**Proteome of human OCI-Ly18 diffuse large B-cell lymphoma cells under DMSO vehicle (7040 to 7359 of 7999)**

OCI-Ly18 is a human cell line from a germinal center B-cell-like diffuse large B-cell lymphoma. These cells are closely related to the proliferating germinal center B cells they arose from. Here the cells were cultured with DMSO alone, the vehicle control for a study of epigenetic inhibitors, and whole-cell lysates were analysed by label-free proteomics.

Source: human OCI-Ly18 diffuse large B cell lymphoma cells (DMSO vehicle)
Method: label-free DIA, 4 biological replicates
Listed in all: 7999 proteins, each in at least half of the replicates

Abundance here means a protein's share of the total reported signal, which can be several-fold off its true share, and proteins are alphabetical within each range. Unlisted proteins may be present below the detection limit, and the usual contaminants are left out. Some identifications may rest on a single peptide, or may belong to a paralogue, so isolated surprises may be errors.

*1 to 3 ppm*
ABHD3
ADAT3
ADCY3
AFF3
AGPAT1
AGPAT3
BCL7C
BMP2K
BRWD3
C6orf136
CCDC77
CCT6B
CDC42BPG
CEMIP2
CHCHD4
CNTROB
DMRT2
EFCAB14
EFNB1
ENKD1
ETV3
FAM117B
FANCM
FBXO3
GFOD2
GRIN2A
HDAC8
HPS3
IFIT3
IFT46
IPMK
JTB
KRTCAP2
L3HYPDH
LIN37
LSM11
MAPK9
MAPT
MCL1
METTL4
MIGA2
MKLN1
MPHOSPH9
MSRB2
MTFR2
NET1
NLGN1/NLGN4X/NLGN2
NQO2
ORAI1
OTULINL
OVCA2
PHF1
PHF21A
PLPP6
PNPLA4
POFUT2
PRR15
PRXL2C
RASSF3
RGS14
RNF216
RTKN2
SAMD4B
SLC25A35
SLC30A9
SNX8
SOWAHD
TADA2A
TEPSIN
TLE1
TMEFF1
TMEM167B
TMEM168
TMEM223
TMEM263
TMEM94
UBXN2A
USP20
YY1AP1
ZBTB14
ZBTB7A
ZDHHC18
ZNF507
ZNF770

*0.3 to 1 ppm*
ABITRAM
ACSM3
ADARB1
ADGRE5
ADGRG1
ADPRH
AGMAT
ALG12
ALKBH6
ALPK1
ANGEL1
ANKIB1
ANKRD13D
ANKRD50
AOX1
APC
ARHGAP6
ARHGEF11
ARMC9
ARSA
ATXN7L3
B3GNTL1
BBS7
BICD1
BRF2
BTBD1
C1GALT1C1
C6orf47
CAMKV
CCDC28A
CCNE2
CCNYL1
CD109
CD55
CDIN1
CDK10
CDK17
CDK19
CDKN1A
CDR2
CEBPZOS
CEP290
CEP68
CEP83
CHPF
CHST10
CIB1
CIBAR1
CLEC2D
CLSTN1
CNTN1
COX17
CPN1
CRTC2
CSNK1G2/CSNK1G3
CTDSP2
CUL9
DCAF10
DCAF15
DDHD2
DET1
DNAJB5
DNMT3B
EME1
ESRRA/ESRRB
FADS3
FANCL
FBLN1
FBP1
FBXL3
FBXO42
FBXW5
FERRY3
FGGY
FHIT
FMO4
FRK/MET/SRMS/…
GABPB2
GAMT
GARRE1
GCHFR
GK5
GNPTG
GPR155
GTDC1
H2BC15
HELQ
HERPUD1
HMGA2
IDNK
IFNAR1
IFT80
IGSF3
ITSN1
JARID2
KATNAL1
KCTD2
KCTD20
KDM4D
KIAA0319L
KIAA0930
KIF13A
KIF16B
KLHL25
LAMP5
LATS1
LGALSL
LIN9
LINC02872
LRIG2
MAML1
MAPK12
MCC
MCM8
MFNG
MIB2
MIEF2
MLKL
MOCOS
MPP2
MRTFA
MTFR1
MUS81
MVP
MX1
NAT9
NBEA
NEK3
NEU3
NIPSNAP3B
NMNAT3
NXT2
OXTR
PAQR4
PARD6B
PBLD
PBX2
PEX10
PHACTR2
PIAS3
PIP5K1B
PKLR
PKN3
PKNOX1
PKP4
PLD2
PLXND1
POC1B
POF1B
PPCDC
PPP1R9A
PPT2
PYROXD1
R3HCC1L
RAB3A
RAI1
RAPGEF5
RBL2
RNF6
SARM1
SCYL3
SEC14L1
SENP5
SFR1
SLC20A2
SLC25A26
SLC25A33/SLC25A36
SLC25A42
SLC30A1
SLC35A2
SLC4A4
SMDT1
SNTG1
SNX13
SNX19
SORBS3
SPIB
SPIN4
SPRY1
SRXN1
STK33
STXBP4
SUPT3H
SURF1
SYNE1
SYNJ1
SYTL1
TAF1A
TANC1
TBC1D12
TBC1D2
TBC1D8B
TCEA2
TCHP
TFDP2
TFPT
TGIF2
TMEM248
TMEM50A
TMEM63A
TMEM63C
TNFSF9
TOM1L2
TPGS1
TRAF3
TRAF7
TRIM3
TRMO
TRPC4AP
TTLL5
UBE3D
ULBP3/ULBP1
USP42
VANGL2
ZBTB2
ZC3H12A
ZDBF2
ZDHHC3
ZFX
ZGRF1
ZKSCAN1
ZNF317
ZNF385A
ZNF419
ZNF48
ZNF483
ZNF518B
ZNF525
ZNF616
ZNF652
ZNF696
ZNF711
ZNF888
ZNF90
ZUP1
ZZZ3